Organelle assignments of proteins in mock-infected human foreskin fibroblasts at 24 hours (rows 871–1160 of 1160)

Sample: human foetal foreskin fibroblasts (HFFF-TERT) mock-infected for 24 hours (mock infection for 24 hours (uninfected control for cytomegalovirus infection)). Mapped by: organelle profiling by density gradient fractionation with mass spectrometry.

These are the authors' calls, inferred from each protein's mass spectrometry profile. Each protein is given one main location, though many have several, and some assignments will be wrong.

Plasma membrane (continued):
CDC42BPB, Serine/threonine-protein kinase MRCK beta
CDC42EP1, Cdc42 effector protein 1 | UniProt's location: endomembrane system and cytoplasm
CDC42EP3, Cdc42 effector protein 3 | UniProt's location: endomembrane system and cytoplasm
CDH2, Cadherin-2
CHMP6, Charged multivesicular body protein 6 | UniProt's location: endomembrane system and endosome membrane
CHP1, Calcineurin B homologous protein 1
CLDND1, Claudin domain-containing protein 1
CLINT1, Clathrin interactor 1 | UniProt's location: cytoplasm and perinuclear region
CLIP1, CAP-Gly domain-containing linker protein 1 | UniProt's location: cytoplasm and cytoskeleton
CLTA, Clathrin light chain A | UniProt's location: cytoplasmic vesicle membrane and membrane
CLTB, Clathrin light chain B | UniProt's location: cytoplasmic vesicle membrane and membrane
CLTC, Clathrin heavy chain 1 | UniProt's location: cytoplasmic vesicle membrane and membrane
CSNK1G1, Casein kinase I isoform gamma-1 | UniProt's location: cytoplasm
CSNK1G2, Casein kinase I isoform gamma-2 | UniProt's location: cytoplasm and cell cortex
CSNK2A1, Casein kinase II subunit alpha | UniProt's location: nucleus
CSPG4, Chondroitin sulfate proteoglycan 4
CTDSP1, Carboxy-terminal domain RNA polymerase II polypeptide A small phosphatase 1 | UniProt's location: nucleus
CTNNA1, Catenin alpha-1
CTNND1, Catenin delta-1
DAB2, Disabled homolog 2 | UniProt's location: cytoplasm and cytoplasmic vesicle
DAG1, Dystroglycan 1
DAPK3, Death-associated protein kinase 3 | UniProt's location: nucleus and pml body
DCBLD2, Discoidin, CUB and LCCL domain-containing protein 2
DDR2, Discoidin domain-containing receptor 2
DDX1, ATP-dependent RNA helicase DDX1 | UniProt's location: nucleus and cytoplasm
DLG1, Disks large homolog 1
DLGAP4, Disks large-associated protein 4
DNM2, Dynamin-2
DOCK10, Dedicator of cytokinesis protein 10 | UniProt's location: nucleus and cytoplasm
DOCK7, Dedicator of cytokinesis protein 7 | UniProt's location: cell projection and axon
DPP4, Dipeptidyl peptidase 4
DSG2, Desmoglein-2
DST, Dystonin
DYNC1I2, Cytoplasmic dynein 1 intermediate chain 2 | UniProt's location: cytoplasm and cytoskeleton
EEF1D, Elongation factor 1-delta | UniProt's location: nucleus
EFNB1, Ephrin-B1
EGFR, Epidermal growth factor receptor
EIF2S2, Eukaryotic translation initiation factor 2 subunit 2 | UniProt's location: cytoplasm and cytosol
EMP3, Epithelial membrane protein 3
ENAH, Protein enabled homolog
ENPP1, Ectonucleotide pyrophosphatase/phosphodiesterase family member 1
EPB41L2, Band 4.1-like protein 2
EPB41L3, Band 4.1-like protein 3
EPB41L5, Band 4.1-like protein 5
EPHA2, Ephrin type-A receptor 2
EPHB2, Ephrin type-B receptor 2
EPHB4, Ephrin type-B receptor 4
EPN1, Epsin-1
ERBIN, Erbin
ERC1, ELKS/Rab6-interacting/CAST family member 1
EXOC1, Exocyst complex component 1
EXOC2, Exocyst complex component 2 | UniProt's location: midbody and midbody ring
EXOC3, Exocyst complex component 3 | UniProt's location: cytoplasm and perinuclear region
EXOC4, Exocyst complex component 4 | UniProt's location: midbody and midbody ring
EXOC5, Exocyst complex component 5 | UniProt's location: cytoplasm and midbody
EXOC6B, Exocyst complex component 6B
FAM234A, Protein FAM234A
FAP, Prolyl endopeptidase FAP
FARP1, FERM, ARHGEF and pleckstrin domain-containing protein 1
FAS, Tumor necrosis factor receptor superfamily member 6
FAT1, Protocadherin Fat 1
FILIP1L, Filamin A-interacting protein 1-like | UniProt's location: cytoplasm and membrane
FLII, Protein flightless-1 homolog
FLNA, Filamin-A | UniProt's location: cytoplasm and cell cortex
FLOT1, Flotillin-1
FLOT2, Flotillin-2
GCN1, Stalled ribosome sensor GCN1 | UniProt's location: cytoplasm
GIPC1, PDZ domain-containing protein GIPC1 | UniProt's location: cytoplasm and membrane
GLIPR2, Golgi-associated plant pathogenesis-related protein 1 | UniProt's location: Golgi
GNA11, Guanine nucleotide-binding protein subunit alpha-11
GNA13, Guanine nucleotide-binding protein subunit alpha-13
GNAI2, Guanine nucleotide-binding protein G(i) subunit alpha-2
GNAI3, Guanine nucleotide-binding protein G(i) subunit alpha-3
GNAQ, Guanine nucleotide-binding protein G(q) subunit alpha
GNAS, Guanine nucleotide-binding protein G(s) subunit alpha isoforms short
GNB1, Guanine nucleotide-binding protein G(I)/G(S)/G(T) subunit beta-1
GNB2, Guanine nucleotide-binding protein G(I)/G(S)/G(T) subunit beta-2
GNB4, Guanine nucleotide-binding protein subunit beta-4
GNG12, Guanine nucleotide-binding protein G(I)/G(S)/G(O) subunit gamma-12
GNG2, Guanine nucleotide-binding protein G(I)/G(S)/G(O) subunit gamma-2
GNG5, Guanine nucleotide-binding protein G(I)/G(S)/G(O) subunit gamma-5
GOLGA7, Golgin subfamily A member 7 | UniProt's location: Golgi
GPR176, G-protein coupled receptor 176
GRB2, Growth factor receptor-bound protein 2 | UniProt's location: nucleus and cytoplasm
GYPC, Glycophorin-C
HIP1, Huntingtin-interacting protein 1 | UniProt's location: cytoplasm and nucleus
HLA-B, HLA class I histocompatibility antigen, B alpha chain
HRAS, GTPase HRas
HYCC1, Hyccin
ICAM1, Intercellular adhesion molecule 1
ICAM5, Intercellular adhesion molecule 5
IGF1R, Insulin-like growth factor 1 receptor
INPP5A, Inositol polyphosphate-5-phosphatase A
ITGA1, Integrin alpha-1
ITGA11, Integrin alpha-11
ITGA2, Integrin alpha-2
ITGA3, Integrin alpha-3
ITGA5, Integrin alpha-5
ITGA6, Integrin alpha-6
ITGAV, Integrin alpha-V
ITGB1, Integrin beta-1
ITGB5, Integrin beta-5
ITGB6, Integrin beta-6
JAK1, Tyrosine-protein kinase JAK1 | UniProt's location: endomembrane system
JAM3, Junctional adhesion molecule C
JUP, Junction plakoglobin
KANK2, KN motif and ankyrin repeat domain-containing protein 2 | UniProt's location: cytoplasm and mitochondrion
KIDINS220, Kinase D-interacting substrate of 220 kDa
KIF5B, Kinesin-1 heavy chain | UniProt's location: cytoplasm and cytoskeleton
KIRREL1, Kin of IRRE-like protein 1
KRAS, GTPase KRas
LGALS8, Galectin-8 | UniProt's location: cytoplasmic vesicle and cytoplasm
LIMS2, LIM and senescent cell antigen-like-containing domain protein 2
LIN7C, Protein lin-7 homolog C
LLGL1, Lethal(2) giant larvae protein homolog 1 | UniProt's location: early endosome membrane and Golgi
LPAR1, Lysophosphatidic acid receptor 1
LRRC8A, Volume-regulated anion channel subunit LRRC8A
LRRFIP1, Leucine-rich repeat flightless-interacting protein 1 | UniProt's location: nucleus and cytoplasm
LSAMP, Limbic system-associated membrane protein
LTBR, Tumor necrosis factor receptor superfamily member 3
MAP1B, Microtubule-associated protein 1B | UniProt's location: cytoplasm and cytoskeleton
MAP4, Microtubule-associated protein 4 | UniProt's location: cytoplasm and cytoskeleton
MARK2, Serine/threonine-protein kinase MARK2
MCAM, Cell surface glycoprotein MUC18
MICA, MHC class I polypeptide-related sequence A
MME, Neprilysin
MPDZ, Multiple PDZ domain protein
MPP2, MAGUK p55 subfamily member 2 | UniProt's location: cytoplasm and cytoskeleton
MPRIP, Myosin phosphatase Rho-interacting protein | UniProt's location: cytoplasm and cytoskeleton
MPZL1, Myelin protein zero-like protein 1
MTHFD1, C-1-tetrahydrofolate synthase, cytoplasmic | UniProt's location: cytoplasm
MTSS2, Protein MTSS 2 | UniProt's location: cytoplasm and cell projection
MYLK, Myosin light chain kinase, smooth muscle | UniProt's location: cytoplasm and cell projection
MYO18A, Unconventional myosin-XVIIIa | UniProt's location: Golgi and cytoplasm
MYO1B, Unconventional myosin-Ib
MYO1C, Unconventional myosin-Ic | UniProt's location: cytoplasm and nucleus
MYO6, Unconventional myosin-VI | UniProt's location: Golgi and nucleus
MYO9B, Unconventional myosin-IXb | UniProt's location: cytoplasm and cell cortex
NCKAP1, Nck-associated protein 1
NECTIN2, Nectin-2
NECTIN3, Nectin-3
NF2, Merlin | UniProt's location: cell projection and filopodium membrane
NHERF2, Na(+)/H(+) exchange regulatory cofactor NHE-RF2
NINJ1, Ninjurin-1
NOTCH2, Neurogenic locus notch homolog protein 2
NPTN, Neuroplastin
NT5E, 5'-nucleotidase
NUMB, Protein numb homolog
OCC1, Overexpressed in colon carcinoma 1 protein
OSBPL3, Oxysterol-binding protein-related protein 3
OSMR, Oncostatin-M-specific receptor subunit beta
PALS1, Protein PALS1
PALS2, Protein PALS2
PANX1, Pannexin-1
PAWR, PRKC apoptosis WT1 regulator protein | UniProt's location: cytoplasm and nucleus
PCDH18, Protocadherin-18
PCDH7, Protocadherin-7
PDCD1LG2, Programmed cell death 1 ligand 2
PDGFRB, Platelet-derived growth factor receptor beta
PHLDB1, Pleckstrin homology-like domain family B member 1
PICALM, Phosphatidylinositol-binding clathrin assembly protein
PIEZO1, Piezo-type mechanosensitive ion channel component 1
PIP4K2A, Phosphatidylinositol 5-phosphate 4-kinase type-2 alpha
PLAUR, Urokinase plasminogen activator surface receptor
PLCB4, 1-phosphatidylinositol 4,5-bisphosphate phosphodiesterase beta-4
PLPP1, Phospholipid phosphatase 1
PLPP3, Phospholipid phosphatase 3
PLSCR1, Phospholipid scramblase 1
PLSCR3, Phospholipid scramblase 3 | UniProt's location: mitochondrion and nucleus
PLXNA1, Plexin-A1
PLXNB1, Plexin-B1
PLXNB2, Plexin-B2
PLXND1, Plexin-D1
PPP1R12A, Protein phosphatase 1 regulatory subunit 12A | UniProt's location: cytoplasm and cytoskeleton
PPP1R12C, Protein phosphatase 1 regulatory subunit 12C | UniProt's location: cytoplasm and cytoskeleton
PPP1R9B, Neurabin-2
PRNP, Major prion protein
PRR36, Proline-rich protein 36
PSMD7, 26S proteasome non-ATPase regulatory subunit 7
PTDSS2, Phosphatidylserine synthase 2 | UniProt's location: endoplasmic reticulum
PTK7, Inactive tyrosine-protein kinase 7
PTPRA, Receptor-type tyrosine-protein phosphatase alpha
PTPRG, Receptor-type tyrosine-protein phosphatase gamma
PTPRK, Receptor-type tyrosine-protein phosphatase kappa
PVR, Poliovirus receptor
RAB13, Ras-related protein Rab-13
RAB21, Ras-related protein Rab-21 | UniProt's location: endoplasmic reticulum and Golgi
RAB23, Ras-related protein Rab-23
RAB35, Ras-related protein Rab-35
RAB3A, Ras-related protein Rab-3A
RAB5A, Ras-related protein Rab-5A
RAB5C, Ras-related protein Rab-5C
RAB8B, Ras-related protein Rab-8B
RAC1, Ras-related C3 botulinum toxin substrate 1
RAI14, Ankycorbin
RALA, Ras-related protein Ral-A
RALB, Ras-related protein Ral-B
RAP1A, Ras-related protein Rap-1A
RAP2B, Ras-related protein Rap-2b | UniProt's location: recycling endosome membrane
RAPH1, Ras-associated and pleckstrin homology domains-containing protein 1
RASA3, Ras GTPase-activating protein 3
RECK, Reversion-inducing cysteine-rich protein with Kazal motifs
RELL1, RELT-like protein 1
RFTN1, Raftlin
RGS20, Regulator of G-protein signaling 20
RHOBTB3, Rho-related BTB domain-containing protein 3 | UniProt's location: Golgi
RND3, Rho-related GTP-binding protein RhoE | UniProt's location: Golgi
RP2, Protein XRP2
RPL23, Large ribosomal subunit protein uL14 | UniProt's location: cytoplasm
RPL36A, Large ribosomal subunit protein eL42 | UniProt's location: cytoplasm
RPL5, Large ribosomal subunit protein uL18 | UniProt's location: cytoplasm and nucleus
RPS10, Small ribosomal subunit protein eS10 | UniProt's location: cytoplasm and nucleus
RPS11, Small ribosomal subunit protein uS17 | UniProt's location: cytoplasm and nucleus
RPS26, Small ribosomal subunit protein eS26 | UniProt's location: cytoplasm and cytosol
RPS27, Small ribosomal subunit protein eS27 | UniProt's location: cytoplasm and nucleus
RPS4X, Small ribosomal subunit protein eS4, X isoform | UniProt's location: cytoplasm and nucleus
RSPRY1, RING finger and SPRY domain-containing protein 1
RSU1, Ras suppressor protein 1
RTCB, RNA-splicing ligase RtcB homolog | UniProt's location: nucleus and cytoplasm
RTRAF, RNA transcription, translation and transport factor protein | UniProt's location: nucleus and cytoplasm
SDC3, Syndecan-3
SEPTIN11, Septin-11 | UniProt's location: cytoplasm and cytoskeleton
SEPTIN2, Septin-2 | UniProt's location: cytoplasm and cytoskeleton
SEPTIN7, Septin-7 | UniProt's location: cytoplasm and chromosome
SEPTIN9, Septin-9 | UniProt's location: cytoplasm and cytoskeleton
SERBP1, SERPINE1 mRNA-binding protein 1 | UniProt's location: cytoplasm and nucleus
SGCB, Beta-sarcoglycan
SGCD, Delta-sarcoglycan
SH3BP4, SH3 domain-binding protein 4
SHISA4, Protein shisa-4
SIRPA, Tyrosine-protein phosphatase non-receptor type substrate 1
SLC12A2, Solute carrier family 12 member 2
SLC16A1, Monocarboxylate transporter 1
SLC16A2, Monocarboxylate transporter 8
SLC16A3, Monocarboxylate transporter 4
SLC1A4, Neutral amino acid transporter A
SLC1A5, Neutral amino acid transporter B(0)
SLC2A3, Solute carrier family 2, facilitated glucose transporter member 3
SLC30A1, Proton-coupled zinc antiporter SLC30A1
SLC38A1, Sodium-coupled neutral amino acid symporter 1
SLC39A10, Zinc transporter ZIP10
SLC39A6, Zinc transporter ZIP6
SLC3A2, Amino acid transporter heavy chain SLC3A2
SLC4A4, Electrogenic sodium bicarbonate cotransporter 1
SLC4A7, Sodium bicarbonate cotransporter 3
SLC7A1, High affinity cationic amino acid transporter 1
SLC7A11, Cystine/glutamate transporter
SLC7A2, Cationic amino acid transporter 2
SLC7A5, Large neutral amino acids transporter small subunit 1
SLC8A1, Sodium/calcium exchanger 1
SLC9A1, Sodium/hydrogen exchanger 1
SNAP23, Synaptosomal-associated protein 23
SNAP29, Synaptosomal-associated protein 29 | UniProt's location: cytoplasm and Golgi
SNTB1, Beta-1-syntrophin
SNTB2, Beta-2-syntrophin
SNX18, Sorting nexin-18
SPECC1, Cytospin-B | UniProt's location: nucleus and membrane
STUB1, E3 ubiquitin-protein ligase CHIP | UniProt's location: cytoplasm and nucleus
STX2, Syntaxin-2
STX3, Syntaxin-3
STX4, Syntaxin-4
STXBP1, Syntaxin-binding protein 1 | UniProt's location: cytoplasm and cytosol
STXBP3, Syntaxin-binding protein 3
SVIL, Supervillin
TJP1, Tight junction protein 1
TLN2, Talin-2
TMEM119, Transmembrane protein 119
TMEM47, Transmembrane protein 47
TNFRSF12A, Tumor necrosis factor receptor superfamily member 12A
TNKS1BP1, 182 kDa tankyrase-1-binding protein | UniProt's location: nucleus and cytoplasm
TNS1, Tensin-1
TP53BP2, Apoptosis-stimulating of p53 protein 2 | UniProt's location: cytoplasm and perinuclear region
TPBG, Trophoblast glycoprotein
TRIM25, E3 ubiquitin/ISG15 ligase TRIM25 | UniProt's location: cytoplasm and stress granule
TRIOBP, TRIO and F-actin-binding protein | UniProt's location: nucleus and cytoplasm
TRPA1, Transient receptor potential cation channel subfamily A member 1
TRPM4, Transient receptor potential cation channel subfamily M member 4
TWF2, Twinfilin-2 | UniProt's location: cytoplasm and cytoskeleton
TXLNA, Alpha-taxilin
TXNIP, Thioredoxin-interacting protein | UniProt's location: cytoplasm and nucleus
UACA, Uveal autoantigen with coiled-coil domains and ankyrin repeats | UniProt's location: nucleus and cytoplasm
USP46, Ubiquitin carboxyl-terminal hydrolase 46 | UniProt's location: cytoplasm
UTRN, Utrophin
VAMP2, Vesicle-associated membrane protein 2
VAMP5, Vesicle-associated membrane protein 5
VASN, Vasorin
VCAM1, Vascular cell adhesion protein 1
VPS39, Vam6/Vps39-like protein | UniProt's location: cytoplasm and lysosome
ZC3HAV1, Zinc finger CCCH-type antiviral protein 1 | UniProt's location: cytoplasm and nucleus
ZDHHC20, Palmitoyltransferase ZDHHC20